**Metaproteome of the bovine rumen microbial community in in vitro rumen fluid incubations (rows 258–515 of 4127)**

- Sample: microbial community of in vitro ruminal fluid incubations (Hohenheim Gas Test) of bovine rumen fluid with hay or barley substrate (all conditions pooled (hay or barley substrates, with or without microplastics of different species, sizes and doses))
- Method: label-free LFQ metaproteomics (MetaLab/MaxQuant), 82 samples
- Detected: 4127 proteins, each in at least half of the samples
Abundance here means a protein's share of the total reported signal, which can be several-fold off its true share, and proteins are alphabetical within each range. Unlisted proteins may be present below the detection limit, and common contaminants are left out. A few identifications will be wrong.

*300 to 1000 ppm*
- MGYG000290016_02029 (NAD(P)-specific glutamate dehydrogenase)
- MGYG000290016_02057 (Fused isobutyryl-CoA mutase)
- MGYG000290018_00777 (Pyruvate:ferredoxin oxidoreductase)
- MGYG000290065_00581 (Glyceraldehyde-3-phosphate dehydrogenase A)
- MGYG000290130_01562 (Pyruvate:ferredoxin oxidoreductase)
- MGYG000290191_01061 (30S ribosomal protein S3)
- MGYG000290222_02500 (Formate dehydrogenase, mitochondrial)
- MGYG000290236_01686 (Phthiodiolone/phenolphthiodiolone dimycocerosates ketoreductase)
- MGYG000290240_02602 (DNA-directed RNA polymerase subunit beta)
- MGYG000290256_00921 (Chaperone protein DnaK)
- MGYG000290257_00757 (hypothetical protein)
- MGYG000290261_01966 (dTDP-glucose 4,6-dehydratase)
- MGYG000290278_01706 (50S ribosomal protein L7/L12)
- MGYG000290306_01130 (Outer membrane protein 40)
- MGYG000290374_00292 (PTS system mannose-specific EIID component)
- MGYG000290374_00611 (30S ribosomal protein S2)
- MGYG000290399_00152 (hypothetical protein)
- MGYG000290410_01753 (30S ribosomal protein S7)
- MGYG000290474_01800 (Elongation factor Tu)
- MGYG000290476_00413 (Phosphoenolpyruvate carboxykinase (ATP))
- MGYG000290476_00553 (Elongation factor G)
- MGYG000290476_00557 (50S ribosomal protein L4)
- MGYG000290476_01552 (hypothetical protein)
- MGYG000290476_01838 (Glutaconyl-CoA decarboxylase subunit gamma)
- MGYG000290479_00210 (TonB-dependent receptor P39)
- MGYG000290479_00924 (Na(+)-translocating NADH-quinone reductase subunit A)
- MGYG000290483_01839 (Glyceraldehyde-3-phosphate dehydrogenase)
- MGYG000290488_00958 (Acyl-CoA dehydrogenase, short-chain specific)
- MGYG000290574_01187 (Translation initiation factor IF-2)
- MGYG000290578_00273 (TonB-dependent receptor P3)
- MGYG000290597_02058 (hypothetical protein)
- MGYG000290604_02596 (hypothetical protein)
- MGYG000290620_00922 (Pyruvate, phosphate dikinase)
- MGYG000290626_00401 (Cellulose 1,4-beta-cellobiosidase (reducing end) CelS)
- MGYG000290632_01330 (Pyruvate:ferredoxin oxidoreductase)
- MGYG000290632_01857 (Fumarate reductase iron-sulfur subunit)
- MGYG000290632_01858 (Fumarate reductase flavoprotein subunit)
- MGYG000290646_00273 (Flagellin)
- MGYG000290646_00557 (Maltodextrin phosphorylase)
- MGYG000290646_02214 (Acetyl-CoA acetyltransferase)
- MGYG000290646_02815 (30S ribosomal protein S5)
- MGYG000290667_01715 (Tagatose-6-phosphate kinase)
- MGYG000290667_02252 (Pyruvate:ferredoxin oxidoreductase)
- MGYG000290679_01598 (Pyruvate, phosphate dikinase)
- MGYG000290716_00310 (Elongation factor Tu)
- MGYG000290769_00436 (Peptidoglycan-associated lipoprotein)
- MGYG000290772_00268 (hypothetical protein)
- MGYG000290800_00638 (Peptidoglycan-associated lipoprotein)
- MGYG000290800_01006 (50S ribosomal protein L4)
- MGYG000290816_01131 (30S ribosomal protein S11)
- MGYG000290924_01268 (hypothetical protein)
- MGYG000290928_00973 (hypothetical protein)
- MGYG000290961_02622 (Pyruvate:ferredoxin oxidoreductase)
- MGYG000291090_00809 (Elongation factor Tu)
- MGYG000291120_01627 (hypothetical protein)
- MGYG000291154_01484 (Malate dehydrogenase)
- MGYG000291189_00162 (Pyruvate, phosphate dikinase)
- MGYG000291220_00787 (Glyceraldehyde-3-phosphate dehydrogenase 1)
- MGYG000291222_01132 (hypothetical protein)
- MGYG000291278_01354 (Outer membrane protein MIP)
- MGYG000291278_01464 (Peptidoglycan-associated lipoprotein)
- MGYG000291299_00459 (Triosephosphate isomerase)
- MGYG000291322_00281 (Fumarate hydratase class I, aerobic)
- MGYG000291361_01106 (hypothetical protein)
- MGYG000291427_00031 (hypothetical protein)
- MGYG000291427_00062 (TonB-dependent receptor SusC)
- MGYG000291427_00606 (hypothetical protein)
- MGYG000291461_01289 (Fructose-bisphosphate aldolase)
- MGYG000291467_01887 (DNA-binding protein HU)
- MGYG000291477_01230 (Serine hydroxymethyltransferase)
- MGYG000291477_01349 (NADP-dependent malic enzyme)
- MGYG000291477_02162 (ATP synthase subunit alpha)
- MGYG000291501_02433 (Aldehyde-alcohol dehydrogenase)
- MGYG000291518_00264 (Inosine-5-monophosphate dehydrogenase)
- MGYG000291521_00348 (Phosphate acetyltransferase)
- MGYG000291524_00458 (hypothetical protein)
- MGYG000291556_01598 (DNA-binding protein HU-beta)
- MGYG000291563_01685 (Rubrerythrin-1)
- MGYG000291574_00193 (hypothetical protein)
- MGYG000291574_01118 (Pyruvate, phosphate dikinase)
- MGYG000291611_01731 (Fructose-bisphosphate aldolase)
- MGYG000291624_01675 (hypothetical protein)
- MGYG000291640_01447 (2,3-bisphosphoglycerate-dependent phosphoglycerate mutase)
- MGYG000291645_01881 (Outer membrane protein 40)
- MGYG000291666_00066 (Methylmalonyl-CoA carboxyltransferase 5S subunit)
- MGYG000291667_00375 (hypothetical protein)
- MGYG000291675_00549 (Pyrophosphate--fructose 6-phosphate 1-phosphotransferase)
- MGYG000291691_00281 (ABC transporter periplasmic-binding protein YtfQ)
- MGYG000291691_01768 (D-allose-binding periplasmic protein)
- MGYG000291691_02712 (hypothetical protein)
- MGYG000291695_00246 (Elongation factor Tu)
- MGYG000291695_00285 (Oligosaccharides import ATP-binding protein MsmX)
- MGYG000291695_00443 (hypothetical protein)
- MGYG000291695_01488 (Glyceraldehyde-3-phosphate dehydrogenase)
- MGYG000291721_01636 (Branched-chain-amino-acid aminotransferase)
- MGYG000291730_02749 (hypothetical protein)
- MGYG000291731_00075 (50S ribosomal protein L2)
- MGYG000291745_00532 (DNA-directed RNA polymerase subunit alpha)
- MGYG000291769_00726 (hypothetical protein)
- MGYG000291772_00461 (Elongation factor Tu)
- MGYG000291787_00154 (Elongation factor Tu)
- MGYG000291829_00519 (Oxaloacetate decarboxylase alpha chain)
- MGYG000291829_01328 (Rubrerythrin-1)
- MGYG000291845_00035 (Glyceraldehyde-3-phosphate dehydrogenase)
- MGYG000291846_00396 (Peptidoglycan-associated lipoprotein)
- MGYG000291872_01977 (Altronate oxidoreductase)
- MGYG000291989_02281 (acetate kinase)
- MGYG000292008_00278 (Ketol-acid reductoisomerase (NADP(+)))
- MGYG000292008_00741 (Triosephosphate isomerase)
- MGYG000292008_00742 (Phosphoglycerate kinase)
- MGYG000292008_01291 (60 kDa chaperonin)
- MGYG000292032_00578 (Flagellar filament outer layer protein)
- MGYG000292091_01487 (Acyl carrier protein)
- MGYG000292100_01967 (Transcription termination/antitermination protein NusA)
- MGYG000292164_02169 (50S ribosomal protein L13)
- MGYG000292182_00138 (Glucose/galactose-binding lipoprotein)
- MGYG000292185_01393 (Outer membrane protein 40)
- MGYG000292306_00096 (Adenylylsulfate reductase subunit alpha)
- MGYG000292334_01799 (hypothetical protein)
- MGYG000292340_00206 (hypothetical protein)
- MGYG000292341_00174 (hypothetical protein)
- MGYG000292386_01569 (hypothetical protein)
- MGYG000292387_01710 (Tol-Pal system protein TolQ)
- MGYG000292407_01788 (DNA-directed RNA polymerase subunit alpha)
- MGYG000292407_02612 (50S ribosomal protein L4)
- MGYG000292456_00780 (Fructose-bisphosphate aldolase)
- MGYG000292463_01837 (Peptidoglycan-associated lipoprotein)
- MGYG000292464_00473 (NADP-specific glutamate dehydrogenase)
- MGYG000292464_01456 (Glyceraldehyde-3-phosphate dehydrogenase)
- MGYG000292510_01168 (TonB-dependent receptor P3)
- MGYG000292549_02190 (Glycogen phosphorylase)
- MGYG000292607_01758 (hypothetical protein)
- MGYG000292644_01735 (Aldehyde oxidoreductase)
- MGYG000292672_00849 (30S ribosomal protein S11)
- MGYG000292690_01046 (HTH-type transcriptional repressor PurR)
- MGYG000292704_00497 (hypothetical protein)
- MGYG000292704_00633 (hypothetical protein)
- MGYG000292730_01533 (Na(+)-translocating NADH-quinone reductase subunit F)
- MGYG000292806_02003 (Glyceraldehyde-3-phosphate dehydrogenase)
- MGYG000292820_00244 (Elongation factor G)
- MGYG000292862_02551 (3-hydroxybutyryl-CoA dehydrogenase)
- MGYG000292876_01208 (NADP-specific glutamate dehydrogenase)
- MGYG000292876_01977 (Bifunctional PGK/TIM)
- MGYG000292895_00637 (hypothetical protein)
- MGYG000292895_02109 (10 kDa chaperonin)
- MGYG000292904_01599 (hypothetical protein)
- MGYG000292912_01041 (Chaperone protein DnaK)
- MGYG000292930_00925 (hypothetical protein)
- MGYG000292976_00021 (hypothetical protein)
- MGYG000292976_01913 (Methylmalonyl-CoA mutase)
- MGYG000292979_01877 (hypothetical protein)
- MGYG000292984_00161 (50S ribosomal protein L10)
- MGYG000292984_00162 (50S ribosomal protein L7/L12)
- MGYG000292984_00414 (PTS system mannose-specific EIID component)
- MGYG000292984_01139 (60 kDa chaperonin)
- MGYG000292984_02172 (Methylmalonyl-CoA mutase)
- MGYG000292986_00806 (30S ribosomal protein S7)
- MGYG000293024_01096 (D-inositol-3-phosphate glycosyltransferase)
- MGYG000293046_00905 (Lactaldehyde dehydrogenase)
- MGYG000293081_00880 (PTS system mannose-specific EIIAB component)
- MGYG000293081_01346 (Pyruvate, phosphate dikinase)
- MGYG000293093_01339 (DNA-directed RNA polymerase subunit alpha)
- MGYG000293240_02287 (Elongation factor Tu)
- MGYG000293304_00112 (Glyceraldehyde-3-phosphate dehydrogenase)
- MGYG000293415_00997 (Enolase)
- MGYG000293481_01792 (Xylose isomerase)
- MGYG000293605_02180 (Glyceraldehyde-3-phosphate dehydrogenase)
- MGYG000293668_01240 (TonB-dependent receptor SusC)
- MGYG000293668_01241 (hypothetical protein)
- MGYG000293670_02477 (50S ribosomal protein L2)
- MGYG000293725_01835 (Triosephosphate isomerase)
- MGYG000293729_00830 (30S ribosomal protein S19)
- MGYG000293737_00357 (hypothetical protein)
- MGYG000293737_01348 (Caffeyl-CoA reductase-Etf complex subunit CarE)
- MGYG000293797_01926 (Pyruvate:ferredoxin oxidoreductase)
- MGYG000293822_02369 (hypothetical protein)
- MGYG000293842_00743 (Caffeyl-CoA reductase-Etf complex subunit CarD)
- MGYG000293842_00865 (Phosphoenolpyruvate carboxykinase (ATP))
- MGYG000293842_01816 (Phosphoglycerate kinase)
- MGYG000293858_00845 (Glyceraldehyde-3-phosphate dehydrogenase)
- MGYG000293865_01815 (2-hydroxyisocaproyl-CoA dehydratase activator)
- MGYG000293958_00253 (Reverse rubrerythrin-1)
- MGYG000293960_00978 (hypothetical protein)
- MGYG000293970_01476 (Aspartate--tRNA ligase)
- MGYG000293970_02171 (hypothetical protein)
- MGYG000293979_01269 (Succinyl-CoA:coenzyme A transferase)
- MGYG000293992_00458 (Chaperone protein DnaK)
- MGYG000293998_00233 (Ribonuclease Y)
- MGYG000294044_01982 (TonB-dependent receptor P3)
- MGYG000294053_00221 (Fructose import binding protein FruE)
- MGYG000294065_00825 (Adenylylsulfate reductase subunit alpha)
- MGYG000294065_00912 (60 kDa chaperonin 5)
- MGYG000294095_02021 (Pyruvate:ferredoxin oxidoreductase)
- MGYG000294105_01477 (TonB-dependent receptor P3)
- MGYG000294105_02419 (Malate dehydrogenase)
- MGYG000294108_00043 (Transketolase)
- MGYG000294108_01940 (Protein FixB)
- MGYG000294109_00290 (Pyruvate, phosphate dikinase)
- MGYG000294145_00275 (hypothetical protein)
- MGYG000294145_01096 (Malate dehydrogenase)
- MGYG000294145_01452 (Succinate--CoA ligase)
- MGYG000294145_01453 (Succinate--CoA ligase)
- MGYG000294185_00586 (hypothetical protein)
- MGYG000294185_01876 (Tol-Pal system protein TolQ)
- MGYG000294185_02601 (hypothetical protein)
- MGYG000294187_01640 (Tol-Pal system protein TolQ)
- MGYG000294190_00082 (hypothetical protein)
- MGYG000294190_01703 (Tol-Pal system protein TolQ)
- MGYG000294202_02525 (Elongation factor Tu)
- MGYG000294203_01893 (hypothetical protein)
- MGYG000294210_00852 (Elongation factor Tu)
- MGYG000294252_01847 (putative FAD-linked oxidoreductase)
- MGYG000294278_01082 (TonB-dependent receptor SusC)
- MGYG000294278_01090 (hypothetical protein)
- MGYG000294282_01251 (30S ribosomal protein S5)
- MGYG000294314_00332 (hypothetical protein)
- MGYG000294314_01308 (TonB-dependent receptor SusC)
- MGYG000294344_00479 (60 kDa chaperonin)
- MGYG000294372_00973 (Elongation factor Tu)
- MGYG000294377_01487 (Pyruvate:ferredoxin oxidoreductase)
- MGYG000294441_00641 (Ribose import binding protein RbsB)
- MGYG000294462_02693 (hypothetical protein)
- MGYG000294486_00700 (Lysine-sensitive aspartokinase 3)
- MGYG000294505_01585 (PTS system mannose-specific EIID component)
- MGYG000294555_00851 (Malate dehydrogenase)
- MGYG000294555_02448 (Ketol-acid reductoisomerase (NADP(+)))
- MGYG000294566_00142 (Tol-Pal system protein TolQ)
- MGYG000294583_00753 (Phosphoribosylformylglycinamidine synthase)
- MGYG000294604_00314 (hypothetical protein)
- MGYG000294707_01097 (UDP-glucose 4-epimerase)
- MGYG000294707_02339 (50S ribosomal protein L10)
- MGYG000294722_01327 (hypothetical protein)
- MGYG000294735_00910 (TonB-dependent receptor P3)
- MGYG000294743_01091 (Glycine--tRNA ligase)
- MGYG000294762_01027 (Outer membrane protein 41)
- MGYG000294787_02290 (50S ribosomal protein L5)
- MGYG000294953_01388 (Reverse rubrerythrin-1)
- MGYG000294982_01849 (Pyruvate, phosphate dikinase)
- MGYG000295052_00403 (hypothetical protein)
- MGYG000295085_01390 (Enolase)
- MGYG000295114_00706 (50S ribosomal protein L2)
- MGYG000295114_00720 (30S ribosomal protein S5)
- MGYG000295130_01540 (NADP-specific glutamate dehydrogenase)
- MGYG000295189_01421 (Large-conductance mechanosensitive channel)
- MGYG000295192_00508 (PTS system fructose-specific EIIABC component)
- MGYG000295317_01237 (hypothetical protein)
- MGYG000295325_00369 (hypothetical protein)
- MGYG000295372_00421 (Elongation factor Tu)
- MGYG000295383_01314 (hypothetical protein)
- MGYG000295392_02200 (hypothetical protein)
- MGYG000295433_00529 (Glyceraldehyde-3-phosphate dehydrogenase)
- MGYG000295459_00311 (hypothetical protein)
- MGYG000295496_02773 (30S ribosomal protein S7)
- MGYG000295517_00024 (DNA-binding protein HU-beta)
- MGYG000295517_02095 (50S ribosomal protein L3)
- MGYG000295536_01534 (Acyl-CoA dehydrogenase, short-chain specific)
- MGYG000295542_01009 (Tryptophan synthase beta chain)
- MGYG000295577_01862 (hypothetical protein)